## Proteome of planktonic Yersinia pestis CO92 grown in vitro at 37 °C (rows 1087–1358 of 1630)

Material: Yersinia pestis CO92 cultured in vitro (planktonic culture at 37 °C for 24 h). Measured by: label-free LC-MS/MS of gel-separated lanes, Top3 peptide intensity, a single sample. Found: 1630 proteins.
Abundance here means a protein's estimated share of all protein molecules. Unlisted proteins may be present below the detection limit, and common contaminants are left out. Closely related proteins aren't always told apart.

- yceG – Putative exported protein — 44 ppm
- corE – Putative membrane protein — 43 ppm
- accB – Biotin carboxyl carrier protein of acetyl-CoA carboxylase — 43 ppm
- YPO0164 – Putative membrane receptor protein — 43 ppm
- YPO0656 – Uncharacterized protein — 43 ppm
- ppiB – Peptidyl-prolyl cis-trans isomerase — 43 ppm
- YPO0451 – Putative cation-transporting P-type ATPase — 43 ppm
- YPO2212 – Uncharacterized protein — 42 ppm
- recF – DNA replication and repair protein RecF — 42 ppm
- artM – Arginine transport system permease protein — 42 ppm
- rarD – Putative membrane protein — 42 ppm
- glnD – Bifunctional uridylyltransferase/uridylyl-removing enzyme — 42 ppm
- cysM – Cysteine synthase — 42 ppm
- pip – Proline iminopeptidase — 42 ppm
- prk – Phosphoribulokinase — 42 ppm
- YPMT1.66c – Putative DNA-binding protein — 42 ppm
- YPO2195 – Putative acyl-CoA thioester hydrolase — 41 ppm
- lpoB – Penicillin-binding protein activator LpoB — 41 ppm
- olgH – Putative trehalose-6-phosphate hydrolase — 41 ppm
- YPO4014 – Putative membrane protein — 41 ppm
- cytR – Transcriptional repressor — 41 ppm
- yhjK – Putative membrane protein — 41 ppm
- ilvI – Acetolactate synthase — 41 ppm
- YPO1148 – Pyridoxal phosphatase — 41 ppm
- kduD1 – 2-deoxy-D-gluconate 3-dehydrogenase — 41 ppm
- YPO2403 – Uncharacterized protein — 41 ppm
- queF – NADPH-dependent 7-cyano-7-deazaguanine reductase — 41 ppm
- YPO1355 – Uncharacterized protein — 40 ppm
- aaeA – p-hydroxybenzoic acid efflux pump subunit AaeA — 40 ppm
- YPO3991 – Putative insulinase family protease — 40 ppm
- glgX – Glycogen debranching enzyme — 40 ppm
- dusA – tRNA-dihydrouridine(20/20a) synthase — 40 ppm
- metC – Putative cystathionine beta-lyase — 40 ppm
- minE – Cell division topological specificity factor — 40 ppm
- YPO3966 – NAD(FAD)-utilizing dehydrogenases — 39 ppm
- plsX – Phosphate acyltransferase — 39 ppm
- YPO0391 – Modification methylase — 39 ppm
- YPO1026 – tRNA threonylcarbamoyladenosine dehydratase — 39 ppm
- YPO0144 – Putative hydrolase — 39 ppm
- alr – Alanine racemase — 39 ppm
- YPO0368 – Bifunctional NAD(P)H-hydrate repair enzyme — 39 ppm
- YPO0819 – Putative carbonic anhydrase — 38 ppm
- thrB – Homoserine kinase — 38 ppm
- YPO1422 – Putative lipoprotein protein — 38 ppm
- murD – UDP-N-acetylmuramoylalanine--D-glutamate ligase — 38 ppm
- lpxK – Tetraacyldisaccharide 4'-kinase — 38 ppm
- nfuA – Fe/S biogenesis protein NfuA — 38 ppm
- folA – Dihydrofolate reductase — 38 ppm
- gph – Phosphoglycolate phosphatase — 38 ppm
- rimP – Ribosome maturation factor RimP — 38 ppm
- pth – Peptidyl-tRNA hydrolase — 38 ppm
- lsrG – (4S)-4-hydroxy-5-phosphonooxypentane-2,3-dione isomerase — 37 ppm
- fdhD – Sulfur carrier protein FdhD — 37 ppm
- YPO2730 – Uncharacterized protein — 37 ppm
- panB – 3-methyl-2-oxobutanoate hydroxymethyltransferase — 37 ppm
- hrpB – ATP-dependent helicase — 37 ppm
- yiaF – Putative exported protein — 37 ppm
- selA – L-seryl-tRNA(Sec) selenium transferase — 37 ppm
- apk – Aspartokinase — 37 ppm
- rpmE – Large ribosomal subunit protein bL31 — 37 ppm
- dedD – Putative membrane protein — 36 ppm
- slyA – Transcriptional regulator SlyA — 36 ppm
- phoW – Phosphate transport system permease protein — 36 ppm
- cutF – Putative copper homeostasis lipoprotein — 36 ppm
- btuB – Vitamin B12 transporter BtuB — 36 ppm
- sapA – Peptide transport periplasmic protein — 36 ppm
- rhtB – Putative homoserine/homoserine lactone efflux protein — 35 ppm
- lsrK – Autoinducer-2 kinase — 35 ppm
- wecA – Undecaprenyl-phosphate alpha-N-acetylglucosaminyl 1-phosphate transferase — 35 ppm
- polA – DNA polymerase I — 35 ppm
- malE – Maltodextrin-binding protein — 35 ppm
- hexR – Hex regulon repressor — 35 ppm
- mlc – Putative ROK family transcriptional regulatory protein — 35 ppm
- greB – Transcription elongation factor GreB — 35 ppm
- aroK – Shikimate kinase 1 — 35 ppm
- galB – UDP-glucose--hexose-1-phosphate uridylyltransferase — 35 ppm
- hisD – Histidinol dehydrogenase — 35 ppm
- YPO3668 – dTTP/UTP pyrophosphatase — 35 ppm
- YPO2997 – Histidine kinase — 35 ppm
- YPO1208 – Putative exported protein — 34 ppm
- menD – 2-succinyl-5-enolpyruvyl-6-hydroxy-3-cyclohexene-1-carboxylate synthase — 34 ppm
- pdxH – Pyridoxine/pyridoxamine 5'-phosphate oxidase — 34 ppm
- YPO2401 – SUF system FeS cluster assembly SufBD core domain-containing protein — 34 ppm
- YPO0660 – Uncharacterized protein — 34 ppm
- YPO3445 – Uncharacterized protein — 34 ppm
- topB – DNA topoisomerase 3 — 34 ppm
- ansP – L-asparagine permease — 34 ppm
- YPO2408 – Putative membrane protein — 34 ppm
- YPO0569a – Inner membrane protein YqjE — 34 ppm
- fbpC – Fe(3+) ions import ATP-binding protein FbpC — 33 ppm
- YPO2348 – Uncharacterized protein — 33 ppm
- YPO3637 – Putative carbohydrate kinase — 33 ppm
- YPO1979 – Putative dehydrogenase — 33 ppm
- b3790 – dTDP-fucosamine acetyltransferase — 33 ppm
- YPO1502 – S-(hydroxymethyl)glutathione dehydrogenase — 33 ppm
- YPO1991 – Putative sugar-phosphate isomerase — 33 ppm
- YPO1673 – Putative integral membrane protein — 33 ppm
- aroE – Shikimate dehydrogenase (NADP(+)) — 33 ppm
- argA – Amino-acid acetyltransferase — 33 ppm
- dksA – DnaK suppressor protein homologue — 33 ppm
- dnaQ – DNA polymerase III subunit epsilon — 33 ppm
- YPO0699 – Fimbrial chaperone protein — 33 ppm
- mntH – Divalent metal cation transporter MntH — 33 ppm
- YPO0449 – Putative exported protein — 33 ppm
- dxs – 1-deoxy-D-xylulose-5-phosphate synthase — 33 ppm
- b4390 – Transcriptional regulator NadR — 32 ppm
- nudL – Uncharacterized Nudix hydrolase NudL — 32 ppm
- ispD – 2-C-methyl-D-erythritol 4-phosphate cytidylyltransferase — 32 ppm
- pncB – Nicotinate phosphoribosyltransferase — 32 ppm
- acn – Aconitate hydratase — 32 ppm
- yhdA – Putative exported protein — 32 ppm
- queA – S-adenosylmethionine:tRNA ribosyltransferase-isomerase — 32 ppm
- hmuR – Hemin receptor — 32 ppm
- YPO1556 – Putative dehydrogenase — 32 ppm
- ubiX – Probable 3-octaprenyl-4-hydroxybenzoate carboxy-lyase — 32 ppm
- gpmB – Probable phosphoglycerate mutase GpmB — 32 ppm
- pabA – Para-aminobenzoate synthase glutamine amidotransferase component II — 32 ppm
- galU – UTP--glucose-1-phosphate uridylyltransferase — 32 ppm
- YPO1028 – Putative aminotransferase class V — 32 ppm
- YPO1040 – UPF0325 protein YPO1040/y3141/YP_2811 — 32 ppm
- aaeB – p-hydroxybenzoic acid efflux pump subunit AaeB — 32 ppm
- YPO0934 – Ribosomal RNA small subunit methyltransferase E — 32 ppm
- YPO0353 – EF-P post-translational modification enzyme B — 32 ppm
- YPO1120 – Acyl-CoA thioester hydrolase YbgC — 31 ppm
- panF – Sodium/pantothenate symporter — 31 ppm
- glnG – DNA-binding transcriptional regulator NtrC — 31 ppm
- glpB – Anaerobic glycerol-3-phosphate dehydrogenase subunit B — 31 ppm
- mgtB – Magnesium-transporting ATPase, P-type 1 — 31 ppm
- YPO0652 – Uncharacterized protein — 31 ppm
- YPMT1.54 – DNA-binding protein — 31 ppm
- YPO2446 – 2-deoxyglucose-6-phosphatase — 31 ppm
- murQ – N-acetylmuramic acid 6-phosphate etherase — 31 ppm
- degS – Protease — 31 ppm
- YPO2450 – Putative membrane protein — 31 ppm
- YPO3452 – Putative ABC transporter transporter, ATP-binding protein — 31 ppm
- YPO2559 – 5'-deoxynucleotidase YPO2559 — 31 ppm
- trkH – Trk system potassium uptake protein — 31 ppm
- YPO2857 – Uncharacterized protein YPO2857/y1376/YP_2723 — 31 ppm
- YPO1361 – Putative membrane protein — 31 ppm
- lolD – Lipoprotein-releasing system ATP-binding protein LolD — 31 ppm
- tus – DNA replication terminus site-binding protein — 31 ppm
- YPO0285 – Heme iron utilization protein — 30 ppm
- skp – Chaperone protein Skp — 30 ppm
- YPO2478 – LacI-family transcriptional regulatory protein — 30 ppm
- ybeY – Endoribonuclease YbeY — 30 ppm
- purM – Phosphoribosylformylglycinamidine cyclo-ligase — 30 ppm
- apaG – Protein ApaG — 30 ppm
- YPO2337 – Putative regulatory protein — 29 ppm
- smtA – Putative methyltransferase — 29 ppm
- YPO1735 – Putative ABC transporter (ATP-binding protein) — 29 ppm
- fieF – Cation-efflux pump FieF — 29 ppm
- fur – Ferric uptake regulation protein — 29 ppm
- ybtP – Lipoprotein inner membrane ABC-transporter — 29 ppm
- mnmC – tRNA 5-methylaminomethyl-2-thiouridine biosynthesis bifunctional protein MnmC — 29 ppm
- YPO0293 – Uncharacterized protein — 29 ppm
- YPO3787 – Putative carboxymethylenebutenolidase — 29 ppm
- gltL – Putative glutamate/aspartate transport ATP-binding protein — 29 ppm
- sstT – Serine/threonine transporter SstT — 28 ppm
- YPO0624 – Putative membrane protein — 28 ppm
- lsrB – Autoinducer 2-binding protein LsrB — 28 ppm
- appR – RNA polymerase sigma factor RpoS — 28 ppm
- YPO1611 – Uncharacterized protein — 28 ppm
- xylB – Xylulose kinase — 28 ppm
- YPO3450 – Putative transporter, permease protein — 28 ppm
- hemA – Glutamyl-tRNA reductase — 28 ppm
- recG – ATP-dependent DNA helicase RecG — 27 ppm
- moaC – Cyclic pyranopterin monophosphate synthase — 27 ppm
- YPO1484 – Uncharacterized protein — 27 ppm
- lpxB – Lipid-A-disaccharide synthase — 27 ppm
- YPO2611 – Uncharacterized protein — 27 ppm
- tonB – Protein TonB — 27 ppm
- rlpA – Endolytic peptidoglycan transglycosylase RlpA — 27 ppm
- ansA – L-asparaginase I — 27 ppm
- apaH – Bis(5'-nucleosyl)-tetraphosphatase, symmetrical — 27 ppm
- YPO2036 – Putative transcriptional regulatory protein — 27 ppm
- dppA – Periplasmic dipeptide transport protein — 26 ppm
- ispF – 2-C-methyl-D-erythritol 2,4-cyclodiphosphate synthase — 26 ppm
- rppH – RNA pyrophosphohydrolase — 26 ppm
- ftsI – Penicillin-binding protein 3 — 26 ppm
- mscL – Large-conductance mechanosensitive channel — 26 ppm
- YPO0289 – Putative ATP/GTP-binding protein — 26 ppm
- YPO0946 – Heme chaperone HemW — 26 ppm
- psaC – Outer membrane usher protein PsaC — 26 ppm
- ybtS – Putative salicylate synthetase — 26 ppm
- uxuA – Mannonate dehydratase — 26 ppm
- YPO1693 – Uncharacterized protein — 26 ppm
- trpA – Tryptophan synthase alpha chain — 26 ppm
- sfuB – Iron(III)-transport system permease — 26 ppm
- potG – Spermidine/putrescine import ATP-binding protein PotA — 26 ppm
- surE – 5'/3'-nucleotidase SurE — 26 ppm
- YPO3844 – Uncharacterized protein — 25 ppm
- YPO3453 – Putative ABC transporter, ATP-binding protein — 25 ppm
- lysR – Transcriptional activator protein LysR — 25 ppm
- fdhE – Protein FdhE homolog — 25 ppm
- YPO3817 – Putative membrane protein — 25 ppm
- ruvB – Holliday junction branch migration complex subunit RuvB — 25 ppm
- fldA – Flavodoxin — 25 ppm
- YPO3693 – Uncharacterized protein — 25 ppm
- YPO3648 – Putative 2-hydroxy-3-oxopropionate reductase — 25 ppm
- recC – Exodeoxyribonuclease V gamma chain — 25 ppm
- rsmJ – Ribosomal RNA small subunit methyltransferase J — 25 ppm
- efeU – Ferrous iron permease EfeU — 25 ppm
- YPO0519 – Putative DedA-family membrane protein — 25 ppm
- YPO0941 – Pyridoxal phosphate homeostasis protein — 25 ppm
- gsk – Inosine-guanosine kinase — 24 ppm
- nrdR – Transcriptional repressor NrdR — 24 ppm
- zntB – Zinc transport protein ZntB — 24 ppm
- YPO0292 – Adenine/guanine phosphoribosyltransferase — 24 ppm
- YPO0174 – Putative membrane protein — 24 ppm
- hcaT – Putative transport permease protein — 24 ppm
- mraZ – Transcriptional regulator MraZ — 24 ppm
- YPO3580 – Lipopolysaccharide export system protein LptA — 24 ppm
- pspF – Psp operon transcriptional activator — 24 ppm
- YPO1938 – ORF40 — 24 ppm
- YPO0857 – Sugar transport ATP-binding protein — 24 ppm
- YPO1242 – Putative bacteriophage tail sheath protein — 24 ppm
- YPO3670 – Putative exported protein — 24 ppm
- YPO1925 – Putative two-component response regulator — 24 ppm
- recQ – DNA helicase — 24 ppm
- psaF – Protein PsaF — 24 ppm
- ygcM – 6-carboxy-5,6,7,8-tetrahydropterin synthase — 24 ppm
- YPO1409 – Metallo-beta-lactamase superfamily protein — 24 ppm
- YPO2055 – Probable transcriptional regulatory protein YPO2055/y2255/YP_1898 — 24 ppm
- pbpG – Penicillin-binding protein 7 — 24 ppm
- mutU – DNA helicase — 23 ppm
- fluC2 – Fluoride-specific ion channel FluC 2 — 23 ppm
- YPO1221 – Uncharacterized MFS-type transporter YPO1221/y2967/YP_0917 — 23 ppm
- orn – Oligoribonuclease — 23 ppm
- truC – tRNA pseudouridine synthase C — 23 ppm
- uppP – Undecaprenyl-diphosphatase — 23 ppm
- murB – UDP-N-acetylenolpyruvoylglucosamine reductase — 23 ppm
- znuA – High-affinity zinc uptake system protein ZnuA — 23 ppm
- lpxH – UDP-2,3-diacylglucosamine hydrolase — 23 ppm
- pspA – Phage shock protein A — 23 ppm
- YPO2465 – Uncharacterized protein — 22 ppm
- gmhB – D-glycero-beta-D-manno-heptose-1,7-bisphosphate 7-phosphatase — 22 ppm
- yfeN – Putative exported protein — 22 ppm
- nfi – Endonuclease V — 22 ppm
- YPO3374 – Uncharacterized protein — 22 ppm
- YPO2462 – Uncharacterized protein — 22 ppm
- sapF – Peptide transport system ATP-binding protein — 22 ppm
- solA – N-methyl-L-tryptophan oxidase — 22 ppm
- YPMT1.69 – Inner membrane protein — 22 ppm
- YPO2224 – Putative membrane protein — 22 ppm
- YPO1936 – Putative aminotransferase — 22 ppm
- YPO1740 – Uncharacterized protein YPO1740/y2567/YP_1481 — 22 ppm
- int – Integrase — 22 ppm
- gluQ – Glutamyl-Q tRNA(Asp) synthetase — 22 ppm
- YPO0010 – Putative GntR-famly transcriptional regulator — 22 ppm
- fklB – Peptidylprolyl isomerase — 22 ppm
- ybaY – Putative lipoprotein — 22 ppm
- holB – DNA polymerase III subunit delta' — 21 ppm
- ispA – Geranyltranstransferase — 21 ppm
- pim – Pesticin immunity protein — 21 ppm
- nifJ – Putative pyruvate-flavodoxin oxidoreductase — 21 ppm
- ftsN – Cell division protein — 21 ppm
- YPO3467 – UPF0306 protein YPO3467/y0717/YP_0616 — 21 ppm
- yfiA – Putative sigma 54 modulation protein — 21 ppm
- aroQ – 3-dehydroquinate dehydratase — 21 ppm
- YPO2020 – Uncharacterized protein — 21 ppm
- YPO2709 – tRNA1(Val) (adenine(37)-N6)-methyltransferase — 21 ppm
- YPO3447 – Sugar isomerase involved in processing of exogenous sialic acid — 21 ppm
- argH – Argininosuccinate lyase — 20 ppm
- YPO3031 – Uncharacterized N-acetyltransferase YPO3031/y1452/YP_2654 — 20 ppm
- purK – N5-carboxyaminoimidazole ribonucleotide synthase — 20 ppm
- lipB – Octanoyltransferase — 20 ppm
- YPO1516 – Uncharacterized protein — 20 ppm
- rimM – Ribosome maturation factor RimM — 20 ppm
- sbcD – Nuclease SbcCD subunit D — 20 ppm
- ilvA – L-threonine dehydratase — 20 ppm
- rcsC – Histidine kinase — 20 ppm
- YPO1632 – Uncharacterized protein — 20 ppm